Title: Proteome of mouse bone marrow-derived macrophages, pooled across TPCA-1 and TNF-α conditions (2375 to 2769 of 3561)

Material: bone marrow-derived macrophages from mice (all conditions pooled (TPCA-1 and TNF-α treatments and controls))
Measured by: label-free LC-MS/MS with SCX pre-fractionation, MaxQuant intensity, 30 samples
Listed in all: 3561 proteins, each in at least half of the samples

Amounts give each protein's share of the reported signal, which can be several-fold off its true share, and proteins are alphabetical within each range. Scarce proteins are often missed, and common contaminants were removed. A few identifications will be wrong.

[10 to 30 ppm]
Aamp (Angio-associated migratory cell protein) [Q3TJ22]; Abhd14b (Putative protein-lysine deacylase ABHD14B) [Q8VCR7]; Akr1b10 (aldose reductase) [G5E895]; Alg2 (Alpha-1,3/1,6-mannosyltransferase ALG2) [Q9DBE8]; Ankle2 (Ankyrin repeat and LEM domain-containing protein 2) [Q6P1H6]; Arf5 (ADP-ribosylation factor 5) [P84084]; Bcas2 (Pre-mRNA-splicing factor SPF27) [Q9D287]; Bckdk (Branched-chain alpha-ketoacid dehydrogenase kinase) [O55028]; Btaf1 (B-TFIID TATA-box binding protein associated factor 1) [E9QAE3]; Cpne2 (Copine-2) [P59108]; Dhfr (Dihydrofolate reductase) [P00375]; Dnmt1 (DNA (cytosine-5)-methyltransferase 1) [P13864]; Guk1 (Guanylate kinase) [Q64520]; Hycc1 (Hyccin) [Q6P9N1]; Jpt1 (Jupiter microtubule associated homolog 1) [P97825]; Map2k2 (Dual specificity mitogen-activated protein kinase kinase 2) [Q63932]; Mrpl24 (Large ribosomal subunit protein uL24m) [Q9CQ06]; Mrps6 (Small ribosomal subunit protein bS6m) [P58064]; Ndufaf7 (Protein arginine methyltransferase NDUFAF7, mitochondrial) [Q9CWG8]; Ndufs8 (NADH dehydrogenase [ubiquinone] iron-sulfur protein 8, mitochondrial) [Q8K3J1]; Nup58 (Nucleoporin p58/p45) [Q8R332]; Ptpmt1 (Phosphatidylglycerophosphatase and protein-tyrosine phosphatase 1) [Q66GT5]; Rel (Proto-oncogene c-Rel) [P15307]; Rgs18 (Regulator of G-protein signaling 18) [Q99PG4]; Rpf2 (Ribosome production factor 2 homolog) [Q9JJ80]; Samd9l (Sterile alpha motif domain-containing protein 9-like) [Q69Z37].
Smcr8 (Guanine nucleotide exchange protein SMCR8) [Q3UMB5]; Soat1 (Sterol O-acyltransferase 1) [Q61263]; Spg21 (Maspardin) [Q9CQC8]; Tial1/Tia1 (Nucleolysin TIAR) [P70318].

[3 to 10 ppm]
Aacs (Acetoacetyl-CoA synthetase) [Q9D2R0]; Aarsd1 (Alanyl-tRNA editing protein Aarsd1) [Q3THG9]; Abcc3 (ATP-binding cassette sub-family C member 3) [B2RX12]; Abcf2 (ATP-binding cassette sub-family F member 2) [Q99LE6]; Acap2 (Arf-GAP with coiled-coil, ANK repeat and PH domain-containing protein 2) [Q6ZQK5]; Acp1 (Low molecular weight phosphotyrosine protein phosphatase) [Q9D358]; Acsl3 (Fatty acid CoA ligase Acsl3) [Q9CZW4]; Add3 (Gamma-adducin) [Q9QYB5]; Adsl (Adenylosuccinate lyase) [P54822]; Agap3/Agap1 (Arf-GAP with GTPase, ANK repeat and PH domain-containing protein 3) [Q8VHH5]; Agl (Glycogen debranching enzyme) [F8VPN4]; Ago2 (Protein argonaute-2) [Q8CJG0]; Agpat5 (1-acyl-sn-glycerol-3-phosphate acyltransferase epsilon) [Q9D1E8]; Ahctf1 (Protein ELYS) [Q8CJF7]; Akr1e2 (1,5-anhydro-D-fructose reductase) [Q9DCT1]; Akt1 (RAC-alpha serine/threonine-protein kinase) [P31750]; Aldh7a1 (Alpha-aminoadipic semialdehyde dehydrogenase) [Q9DBF1]; Anks1a (Ankyrin repeat and SAM domain-containing protein 1A) [P59672]; Anp32e (Acidic leucine-rich nuclear phosphoprotein 32 family member E) [P97822]; Apoo (MICOS complex subunit Mic26) [Q9DCZ4]; Arfgap2 (ADP-ribosylation factor GTPase-activating protein 2) [Q99K28]; Arfrp1 (ADP-ribosylation factor-related protein 1) [Q8BXL7]; Arhgap10 (Rho GTPase-activating protein 10) [Q6Y5D8]; Arhgap22 (Rho GTPase-activating protein 22) [Q8BL80]; Arhgap27 (Rho GTPase-activating protein 27) [A2AB59].
Armc8 (Armadillo repeat-containing protein 8) [Q9DBR3]; Arpc5l (Actin-related protein 2/3 complex subunit 5-like protein) [Q9D898]; Arsg (Arylsulfatase G) [Q3TYD4]; Aspscr1 (Tether containing UBX domain for GLUT4) [Q8VBT9]; Atg5 (Autophagy protein 5) [Q99J83]; Atp8a1 (Phospholipid-transporting ATPase IA) [P70704]; Atp9b (Probable phospholipid-transporting ATPase IIB) [P98195]; Babam1 (BRISC and BRCA1-A complex member 1) [Q3UI43]; Bag6 (Large proline-rich protein BAG6) [Q9Z1R2]; Bckdha (2-oxoisovalerate dehydrogenase subunit alpha, mitochondrial) [P50136]; Bcl2l13 (Bcl-2-like protein 13) [P59017]; Birc6 (Dual E2 ubiquitin-conjugating enzyme/E3 ubiquitin-protein ligase BIRC6) [O88738]; Bloc1s5 (Biogenesis of lysosome-related organelles complex 1 subunit 5) [Q8R015]; C1qa (Complement C1q subcomponent subunit A) [P98086]; C2cd2l (Phospholipid transfer protein C2CD2L) [Q80X80]; Ccs (Copper chaperone for superoxide dismutase) [Q9WU84]; Cd1d1/Cd1d2 (Antigen-presenting glycoprotein CD1d1) [P11609]; Cd2ap (CD2-associated protein) [Q9JLQ0]; Cdc40 (Pre-mRNA-processing factor 17) [Q9DC48]; Cdc42bpb (Serine/threonine-protein kinase MRCK beta) [Q7TT50]; Cdc73 (Parafibromin) [Q8JZM7]; Cep170 (Centrosomal protein of 170 kDa) [Q6A065]; Cfl2 (Cofilin-2) [P45591]; Chchd1 (Small ribosomal subunit protein mS37) [Q9CQA6]; Chmp2b (Charged multivesicular body protein 2b) [Q8BJF9].
Clcc1 (Chloride channel CLIC-like protein 1) [Q99LI2]; Clec12a (C-type lectin domain family 12 member A) [Q504P2]; Cmtm6 (CKLF-like MARVEL transmembrane domain-containing protein 6) [Q9CZ69]; Cnot9 (CCR4-NOT transcription complex subunit 9) [Q9JKY0]; Cnpy4 (Protein canopy homolog 4) [Q8BQ47]; Coa3 (Cytochrome c oxidase assembly factor 3 homolog, mitochondrial) [Q9D2R6]; Coa7 (Cytochrome c oxidase assembly factor 7) [Q921H9]; Coasy (Bifunctional coenzyme A synthase) [Q9DBL7]; Cog4 (Conserved oligomeric Golgi complex subunit 4) [Q8R1U1]; Cog7 (Conserved oligomeric Golgi complex subunit 7) [Q3UM29]; Copz1 (Coatomer subunit zeta-1) [P61924]; Coq7 (NADPH-dependent 3-demethoxyubiquinone 3-hydroxylase, mitochondrial) [P97478]; Coq8b (Atypical kinase COQ8B, mitochondrial) [Q566J8]; Cpne1 (Copine-1) [Q8C166]; Cpsf7 (Cleavage and polyadenylation specificity factor subunit 7) [Q8BTV2]; Creb1 (Cyclic AMP-responsive element-binding protein 1) [Q01147]; Crk (Adapter molecule crk) [Q64010]; Csnk2a2 (Casein kinase II subunit alpha') [O54833]; Cstf2t (Cleavage stimulation factor subunit 2 tau variant) [Q8C7E9]; Cybc1 (Cytochrome b-245 chaperone 1) [Q3TYS2]; Cyfip2 (Cytoplasmic FMR1-interacting protein 2) [Q5SQX6]; D17h6s53e (Uncharacterized protein C6orf47 homolog) [Q9Z1R4]; Daam1 (Disheveled-associated activator of morphogenesis 1) [Q8BPM0]; Dera (Deoxyribose-phosphate aldolase) [Q91YP3]; Dhdh (Trans-1,2-dihydrobenzene-1,2-diol dehydrogenase) [Q9DBB8].
Dhx30 (ATP-dependent RNA helicase DHX30) [Q99PU8]; Dnajc1 (DnaJ homolog subfamily C member 1) [Q61712]; Dnajc2 (DnaJ homolog subfamily C member 2) [P54103]; Dnajc8 (DnaJ homolog subfamily C member 8) [Q6NZB0]; Dok3 (Docking protein 3) [Q9QZK7]; Dpp9 (Dipeptidyl peptidase 9) [Q8BVG4]; Drg1 (Developmentally-regulated GTP-binding protein 1) [P32233]; Drg2 (Developmentally-regulated GTP-binding protein 2) [Q9QXB9]; Dut (Deoxyuridine 5'-triphosphate nucleotidohydrolase) [Q9CQ43]; Ehbp1l1 (EH domain-binding protein 1-like protein 1) [Q99MS7]; Eif2b2 (Translation initiation factor eIF2B subunit beta) [Q99LD9]; Eif4g3 (Eukaryotic translation initiation factor 4 gamma 3) [Q80XI3]; Eipr1 (EARP and GARP complex-interacting protein 1) [Q8K0G5]; Elac2 (Zinc phosphodiesterase ELAC protein 2) [Q80Y81]; Erbin (Erbin) [Q80TH2]; Erlin1 (Erlin-1) [Q91X78]; Exoc5 (Exocyst complex component 5) [Q3TPX4]; Exoc6b (Exocyst complex component 6B) [A6H5Z3]; Exosc1 (Exosome complex component CSL4) [Q9DAA6]; Exosc10 (Exosome complex component 10) [P56960]; Exosc6 (Exosome complex component MTR3) [Q8BTW3]; Exosc7 (Exosome complex exonuclease RRP42) [Q9D0M0]; Faf2 (FAS-associated factor 2) [Q3TDN2]; Faim (Fas apoptotic inhibitory molecule 1) [Q9WUD8]; Fam107b (Protein FAM107B) [Q3TGF2].
Fam114a2 (Protein FAM114A2) [Q8VE88]; Fam76b (Protein FAM76B) [Q80XP8]; Fdx1 (Adrenodoxin, mitochondrial) [P46656]; Fes (Tyrosine-protein kinase Fes/Fps) [P16879]; Fgd3 (FYVE, RhoGEF and PH domain-containing protein 3) [O88842]; Fig4 (Polyphosphoinositide phosphatase) [Q91WF7]; Fip1l1 (Pre-mRNA 3'-end-processing factor FIP1) [Q9D824]; Fuca1 (Tissue alpha-L-fucosidase) [Q99LJ1]; Fxr2 (RNA-binding protein FXR2) [Q9WVR4]; Gar1 (H/ACA ribonucleoprotein complex subunit 1) [Q9CY66]; Gcat (2-amino-3-ketobutyrate coenzyme A ligase, mitochondrial) [O88986]; Gde1 (Glycerophosphodiester phosphodiesterase 1) [Q9JL56]; Gfm2 (Ribosome-releasing factor 2, mitochondrial) [Q8R2Q4]; Git2 (G protein-coupled receptor kinase-interactor 2) [Q80XR8]; Gng10 (Guanine nucleotide-binding protein G(I)/G(S)/G(O) subunit gamma-10) [Q9CXP8]; Gnl3 (Guanine nucleotide-binding protein-like 3) [Q8CI11]; Gnptg (N-acetylglucosamine-1-phosphotransferase subunit gamma) [Q6S5C2]; Gps1 (COP9 signalosome complex subunit 1) [Q99LD4]; Gtf2f2 (General transcription factor IIF subunit 2) [Q8R0A0]; H2az2/H2az1 (Histone H2A.V) [Q3THW5]; Hdhd5 (Haloacid dehalogenase-like hydrolase domain-containing 5) [Q91WM2]; Hectd1 (E3 ubiquitin-protein ligase HECTD1) [Q69ZR2]; Hmbs (Porphobilinogen deaminase) [P22907]; Hmga2 (High mobility group protein HMGI-C) [P52927]; Hmgcs1 (Hydroxymethylglutaryl-CoA synthase, cytoplasmic) [Q8JZK9].
Hnrnph2 (Heterogeneous nuclear ribonucleoprotein H2) [P70333]; Homer3 (Homer protein homolog 3) [Q99JP6]; Hsd17b7 (3-keto-steroid reductase/17-beta-hydroxysteroid dehydrogenase 7) [O88736]; Hsdl1 (Inactive hydroxysteroid dehydrogenase-like protein 1) [Q8BTX9]; Hspa4l (Heat shock 70 kDa protein 4L) [P48722]; Ifih1 (Interferon-induced helicase C domain-containing protein 1) [Q8R5F7]; Ifit2 (Interferon-induced protein with tetratricopeptide repeats 2) [Q64112]; Ikbkb (Inhibitor of nuclear factor kappa-B kinase subunit beta) [O88351]; Impact (Protein IMPACT) [O55091]; Ipo4 (Importin-4) [Q8VI75]; Isy1 (Pre-mRNA-splicing factor ISY1 homolog) [Q69ZQ2]; Itga4 (Integrin alpha-4) [Q00651]; Itpr2 (Inositol 1,4,5-trisphosphate-gated calcium channel ITPR2) [Q9Z329]; Itpr3 (Inositol 1,4,5-trisphosphate-gated calcium channel ITPR3) [P70227]; Kif1c (Kinesin-like protein KIF1C) [O35071]; Klc4 (Kinesin light chain 4) [Q9DBS5]; Kras (GTPase KRas) [P32883]; Kri1 (Protein KRI1 homolog) [Q8VDQ9]; Lamtor3 (Ragulator complex protein LAMTOR3) [O88653]; Larp1 (La-related protein 1) [Q6ZQ58]; Larp4 (La-related protein 4) [Q8BWW4]; Larp4b (La-related protein 4B) [Q6A0A2]; Ldah (Lipid droplet-associated hydrolase) [Q8BVA5]; Letmd1 (LETM1 domain-containing protein 1) [Q924L1]; Lpp (Lipoma-preferred partner homolog) [Q8BFW7].
Lrrc57 (Leucine-rich repeat-containing protein 57) [Q9D1G5]; Lsm12 (Protein LSM12) [Q9D0R8]; Lsm4 (U6 snRNA-associated Sm-like protein LSm4) [Q9QXA5]; Lztfl1 (Leucine zipper transcription factor-like protein 1) [Q9JHQ5]; Magt1 (Dolichyl-diphosphooligosaccharide--protein glycosyltransferase subunit MAGT1) [Q9CQY5]; Map1lc3b/Map1lc3a (Microtubule-associated protein 1 light chain 3 beta) [Q9CQV6]; Mat2b (Methionine adenosyltransferase 2 subunit beta) [Q99LB6]; Mcat (Malonyl-CoA-acyl carrier protein transacylase, mitochondrial) [Q8R3F5]; Mcee (Methylmalonyl-CoA epimerase, mitochondrial) [Q9D1I5]; Mcm2 (DNA replication licensing factor MCM2) [P97310]; Mdp1 (Magnesium-dependent phosphatase 1) [Q9D967]; Metap2 (Methionine aminopeptidase 2) [O08663]; Milr1 (Allergin-1) [Q3TB92]; Mink1 (Misshapen-like kinase 1) [Q9JM52]; Mknk1 (MAP kinase-interacting serine/threonine-protein kinase 1) [O08605]; Mlec (Malectin) [Q6ZQI3]; Mob2 (MOB kinase activator 2) [Q8VI63]; Mob4 (MOB-like protein phocein) [Q6PEB6]; Mre11 (Double-strand break repair protein MRE11) [Q61216]; Mrpl15 (Large ribosomal subunit protein uL15m) [Q9CPR5]; Mrpl30 (Large ribosomal subunit protein uL30m) [Q9D7N6]; Mrpl39 (Large ribosomal subunit protein mL39) [Q9JKF7]; Mrpl47 (Large ribosomal subunit protein uL29m) [Q8K2Y7]; Mrpl9 (Large ribosomal subunit protein bL9m) [Q99N94]; Mrps16 (Small ribosomal subunit protein bS16m) [Q9CPX7].
Mrps17 (Small ribosomal subunit protein uS17m) [Q9CQE3]; Mrps26 (Small ribosomal subunit protein mS26) [Q80ZS3]; Mrps30 (Large ribosomal subunit protein mL65) [Q9D0G0]; Mrps31 (Small ribosomal subunit protein mS31) [Q61733]; Mrps33 (Small ribosomal subunit protein mS33) [Q9D2R8]; Mta3 (Metastasis-associated protein MTA3) [Q924K8]; Mtif2 (Translation initiation factor IF-2, mitochondrial) [Q91YJ5]; Mtss1 (Protein MTSS 1) [Q8R1S4]; Mycbp (c-Myc-binding protein) [Q9EQS3]; Naa10/Naa11 (N-alpha-acetyltransferase 10) [Q9QY36]; Naa12 (N-terminal amino-acid N(alpha)-acetyltransferase NatA) [Q9CQX6]; Nadk (NAD kinase) [P58058]; Nasp (Nuclear autoantigenic sperm protein) [Q99MD9]; Ncbp1 (Nuclear cap-binding protein subunit 1) [Q3UYV9]; Ncbp3 (Nuclear cap-binding protein subunit 3) [Q8BZR9]; Ndufa12 (NADH dehydrogenase [ubiquinone] 1 alpha subcomplex subunit 12) [Q7TMF3]; Ndufab1 (Acyl carrier protein, mitochondrial) [Q9CR21]; Ndufaf2 (NADH dehydrogenase [ubiquinone] 1 alpha subcomplex assembly factor 2) [Q59J78]; Ndufc2 (NADH dehydrogenase [ubiquinone] 1 subunit C2) [Q9CQ54]; Ndufs3 (NADH dehydrogenase [ubiquinone] iron-sulfur protein 3, mitochondrial) [Q9DCT2]; Ndufv3 (NADH:ubiquinone oxidoreductase core subunit V3) [Q3U422]; Nemf (Ribosome quality control complex subunit NEMF) [Q8CCP0]; Nes (Nestin) [Q6P5H2]; Nip7 (60S ribosome subunit biogenesis protein NIP7 homolog) [Q9CXK8]; Nme3 (Nucleoside diphosphate kinase 3) [Q9WV85].
Npepl1 (Probable aminopeptidase NPEPL1) [Q6NSR8]; Nsdhl (Sterol-4-alpha-carboxylate 3-dehydrogenase, decarboxylating) [Q9R1J0]; Nup153 (Nuclear pore complex protein Nup153) [E9Q3G8]; Nup160 (Nuclear pore complex protein Nup160) [Q9Z0W3]; Nup37 (Nucleoporin Nup37) [Q9CWU9]; Nup62 (Nuclear pore glycoprotein p62) [Q63850]; Odr4 (Protein odr-4 homolog) [Q4PJX1]; Oga (Protein O-GlcNAcase) [Q9EQQ9]; Osbp (Oxysterol-binding protein 1) [Q3B7Z2]; Osbpl1a (Oxysterol-binding protein-related protein 1) [Q91XL9]; Oxa1l (Mitochondrial inner membrane protein OXA1L) [Q8BGA9]; Pacs1 (Phosphofurin acidic cluster sorting protein 1) [Q8K212]; Pafah1b3 (Platelet-activating factor acetylhydrolase IB subunit alpha1) [Q61205]; Pak1ip1 (p21-activated protein kinase-interacting protein 1) [Q9DCE5]; Pam16 (Mitochondrial import inner membrane translocase subunit TIM16) [Q9CQV1]; Pbrm1 (Protein polybromo-1) [Q8BSQ9]; Pcnp (PEST proteolytic signal-containing nuclear protein) [Q6P8I4]; Pcnt (Pericentrin) [P48725]; Pcyt2 (Ethanolamine-phosphate cytidylyltransferase) [Q922E4]; Pdia5 (Protein disulfide-isomerase A5) [Q921X9]; Pdk1 ([Pyruvate dehydrogenase (acetyl-transferring)] kinase isozyme 1, mitochondrial) [Q8BFP9]; Pex14 (Peroxisomal membrane protein PEX14) [Q9R0A0]; Pgm3 (Phosphoacetylglucosamine mutase) [Q9CYR6]; Pid1 (PTB-containing, cubilin and LRP1-interacting protein) [Q3UBG2]; Pigs (GPI-anchor transamidase component PIGS) [Q6PD26].
Pik3r1 (Phosphatidylinositol 3-kinase regulatory subunit alpha) [P26450]; Pin1 (Peptidyl-prolyl cis-trans isomerase NIMA-interacting 1) [Q9QUR7]; Pla2g4a (Cytosolic phospholipase A2) [P47713]; Plekho1 (Pleckstrin homology domain-containing family O member 1) [Q9JIY0]; Pltp (Phospholipid transfer protein) [P55065]; Plxnc1 (Plexin-C1) [Q9QZC2]; Pofut2 (GDP-fucose protein O-fucosyltransferase 2) [Q8VHI3]; Ppm1a (Protein phosphatase 1A) [P49443]; Ppm1g (Protein phosphatase 1G) [Q61074]; Ppp2ca/Ppp2cb (Serine/threonine-protein phosphatase 2A catalytic subunit alpha isoform) [P63330]; Ppp2r5d (Serine/threonine-protein phosphatase 2A 56 kDa regulatory subunit) [Q91V89]; Ppp4r1 (Serine/threonine-protein phosphatase 4 regulatory subunit 1) [Q8K2V1]; Ppp6c (Serine/threonine-protein phosphatase 6 catalytic subunit) [Q9CQR6]; Ppp6r3 (Serine/threonine-protein phosphatase 6 regulatory subunit 3) [Q922D4]; Prkag1 (5'-AMP-activated protein kinase subunit gamma-1) [O54950]; Prp4k (Serine/threonine-protein kinase PRP4 homolog) [Q61136]; Psip1 (PC4 and SFRS1-interacting protein) [Q99JF8]; Psmg1 (Proteasome assembly chaperone 1) [Q9JK23]; Ptcd2 (Pentatricopeptide repeat-containing protein 2, mitochondrial) [Q8R3K3]; Ptges2 (Prostaglandin E synthase 2) [Q8BWM0]; Ptgr2 (Prostaglandin reductase 2) [Q8VDQ1]; Ptpa (Serine/threonine-protein phosphatase 2A activator) [P58389]; Ptpn7 (Tyrosine-protein phosphatase non-receptor type 7) [Q8BUM3]; Pum2/Pum1 (Pumilio homolog 2) [Q80U58]; Pycr3 (Pyrroline-5-carboxylate reductase 3) [Q9DCC4].
QNG1 (Queuosine 5'-phosphate N-glycosylase/hydrolase) [G3X8U3]; Rab43 (Ras-related protein Rab-43) [Q8CG50]; Rabac1 (Prenylated Rab acceptor protein 1) [Q9Z0S9]; Rabgef1 (Rab5 GDP/GTP exchange factor) [Q9JM13]; Rad21 (Double-strand-break repair protein rad21 homolog) [Q61550]; Raf1 (RAF proto-oncogene serine/threonine-protein kinase) [Q99N57]; Ranbp3 (Ran-binding protein 3) [Q9CT10]; Rap2a (Ras-related protein Rap-2a) [Q80ZJ1]; Raver1 (Ribonucleoprotein PTB-binding 1) [Q9CW46]; Rbm22 (Pre-mRNA-splicing factor RBM22) [Q8BHS3]; Rbm27 (RNA-binding protein 27) [Q5SFM8]; Rbpj (Recombining binding protein suppressor of hairless) [P31266]; Rdh14 (Retinol dehydrogenase 14) [Q9ERI6]; Rhob (Rho-related GTP-binding protein RhoB) [P62746]; Riok3 (Serine/threonine-protein kinase RIO3) [Q9DBU3]; Rmc1 (Regulator of MON1-CCZ1 complex) [Q8VC42]; Rmdn1 (Regulator of microtubule dynamics protein 1) [Q9DCV4]; Romo1 (Reactive oxygen species modulator 1) [P60603]; Rpa2 (Replication protein A 32 kDa subunit) [Q62193]; Rprd1b (Regulation of nuclear pre-mRNA domain-containing protein 1B) [Q9CSU0]; Rps6ka1 (Ribosomal protein S6 kinase alpha-1) [P18653]; Rrs1 (Ribosome biogenesis regulatory protein homolog) [Q9CYH6]; Rufy2 (RUN and FYVE domain-containing protein 2) [Q8R4C2]; Scyl1 (N-terminal kinase-like protein) [Q9EQC5]; Sec24a (Protein transport protein Sec24A) [Q3U2P1].
Sec24d (SEC24 homolog D, COPII coat complex component) [Q6NXL1]; Sec61g (Protein transport protein Sec61 subunit gamma) [P60060]; Sel1l (Protein sel-1 homolog 1) [Q9Z2G6]; Sema4d (Semaphorin-4D) [O09126]; Senp3 (Sentrin-specific protease 3) [Q9EP97]; Sephs1 (Selenide, water dikinase 1) [Q8BH69]; Serpinb9 (Leukocyte elastase inhibitor) [O08797]; Sf3b6 (Splicing factor 3B subunit 6) [P59708]; Slc12a6 (Solute carrier family 12 member 6) [Q924N4]; Slc12a7 (Solute carrier family 12 member 7) [Q9WVL3]; Slc27a1 (Long-chain fatty acid transport protein 1) [Q60714]; Slc35b2 (Adenosine 3'-phospho 5'-phosphosulfate transporter 1) [Q91ZN5]; Slc39a10 (Zinc transporter ZIP10) [Q6P5F6]; Slc44a2 (Choline transporter-like protein 2) [Q8BY89]; Slc6a6 (Sodium- and chloride-dependent taurine transporter) [O35316]; Smpd4 (Sphingomyelin phosphodiesterase 4) [Q6ZPR5]; Sntb2 (Beta-2-syntrophin) [Q61235]; Sp110 (Sp110 nuclear body protein) [Q8BVK9]; Spryd4 (SPRY domain-containing protein 4) [Q91WK1]; Srp19 (Signal recognition particle 19 kDa protein) [Q9D7A6]; Ssr1 (Translocon-associated protein subunit alpha) [Q9CY50]; Ssu72 (RNA polymerase II subunit A C-terminal domain phosphatase SSU72) [Q9CY97]; Stk3 (Serine/threonine-protein kinase 3) [Q9JI10]; Stt3b (Dolichyl-diphosphooligosaccharide--protein glycosyltransferase subunit STT3B) [Q3TDQ1]; Stx8 (Syntaxin-8) [O88983].
Svil (Supervillin) [Q8K4L3]; Syngr1 (Synaptogyrin-1) [O55100]; Taf15 (TAF15 RNA polymerase II, TATA box binding protein (TBP)-associated factor) [Q8BQ46]; Tbc1d22a (TBC1 domain family member 22A) [Q8R5A6]; Tbc1d9b (TBC1 domain family member 9B) [Q5SVR0]; Tbcd (Tubulin-specific chaperone D) [Q8BYA0]; Tbk1 (Serine/threonine-protein kinase TBK1) [Q9WUN2]; Tbl3 (Transducin beta-like protein 3) [Q8C4J7]; Tep1 (Telomerase protein component 1) [P97499]; Tes (Testin) [P47226]; Tgfb1 (Transforming growth factor beta-1 proprotein) [P04202]; Themis2 (Protein THEMIS2) [Q91YX0]; Thoc6 (THO complex subunit 6 homolog) [Q5U4D9]; Thumpd1 (THUMP domain-containing protein 1) [Q99J36]; Tmcc1 (Transmembrane and coiled-coil domains protein 1) [Q69ZZ6]; Tmed2 (Transmembrane emp24 domain-containing protein 2) [Q9R0Q3]; Tmed7 (Transmembrane emp24 domain-containing protein 7) [E9Q7G1]; Tmem30a/Tmem30b (Cell cycle control protein 50A) [Q8VEK0]; Tmtc3 (Protein O-mannosyl-transferase TMTC3) [Q8BRH0]; Tmx4 (Thioredoxin-related transmembrane protein 4) [Q8C0L0]; Tnfaip8 (Tumor necrosis factor alpha-induced protein 8) [Q921Z5]; Tnfaip8l2 (Tumor necrosis factor alpha-induced protein 8-like protein 2) [Q9D8Y7]; Tor4a (Torsin-4A) [Q8BH02]; Tpcn1 (Two pore calcium channel protein 1) [Q9EQJ0]; Tra2b (Transformer-2 protein homolog beta) [P62996].
Trabd (TraB domain-containing protein) [Q99JY4]; Trappc6b (Trafficking protein particle complex subunit 6B) [Q9D289]; Trim12a (Tripartite motif-containing protein 12A) [Q99PQ1]; Trip12 (E3 ubiquitin-protein ligase TRIP12) [G5E870]; Tspan14 (Tetraspanin-14) [Q8QZY6]; Ttc1 (Tetratricopeptide repeat protein 1) [Q91Z38]; Txlna (Alpha-taxilin) [Q6PAM1]; Tyk2 (Non-receptor tyrosine-protein kinase TYK2) [Q9R117]; Ube2j1 (Ubiquitin-conjugating enzyme E2 J1) [Q9JJZ4]; Ube2v2 (Ubiquitin-conjugating enzyme E2 variant 2) [Q9D2M8]; Ube2z (Ubiquitin-conjugating enzyme E2 Z) [Q3UE37]; Ubl4a (Ubiquitin-like protein 4A) [P21126]; Uqcrq (Cytochrome b-c1 complex subunit 8) [Q9CQ69]; Usp24 (Ubiquitin carboxyl-terminal hydrolase 24) [B1AY13]; Usp25 (Ubiquitin carboxyl-terminal hydrolase 25) [P57080]; Usp47 (Ubiquitin carboxyl-terminal hydrolase 47) [Q8BY87]; Utp20 (Small subunit processome component 20 homolog) [Q5XG71]; Vcpip1 (Deubiquitinating protein VCPIP1) [Q8CDG3]; Vma12 (Vacuolar ATPase assembly protein VMA12) [Q5SYH2]; Vps13d (Vacuolar protein sorting 13D) [B1ART1]; Vps26b (Vacuolar protein sorting-associated protein 26B) [Q8C0E2]; Vps28 (Vacuolar protein sorting-associated protein 28 homolog) [Q9D1C8]; Vps33b (Vacuolar protein sorting-associated protein 33B) [P59016]; Wbp2 (WW domain-binding protein 2) [P97765]; Wdr41 (WD repeat-containing protein 41) [Q3UDP0].
Wdr43 (WD repeat-containing protein 43) [Q6ZQL4]; Wdr7 (WD repeat-containing protein 7) [Q920I9]; Xpnpep3 (Xaa-Pro aminopeptidase 3) [B7ZMP1]; Xylt2 (Xylosyltransferase 2) [Q9EPL0]; Yipf3 (Protein YIPF3) [Q3UDR8]; Yipf4 (Protein YIPF4) [Q8C407]; Ypel5 (Protein yippee-like 5) [P62700]; Ythdf3 (YTH domain-containing family protein 3) [Q8BYK6]; Yy1 (Transcriptional repressor protein YY1) [Q00899]; Zbp1 (Z-DNA-binding protein 1) [Q9QY24]; Zc3h11a (Zinc finger CCCH domain-containing protein 11A) [Q6NZF1]; Znf207 (BUB3-interacting and GLEBS motif-containing protein ZNF207) [Q9JMD0]; Znf512 (Zinc finger protein 512) [Q69Z99]; Znf638 (Zinc finger protein 638) [Q61464]; Znfx1 (NFX1-type zinc finger-containing protein 1) [Q8R151].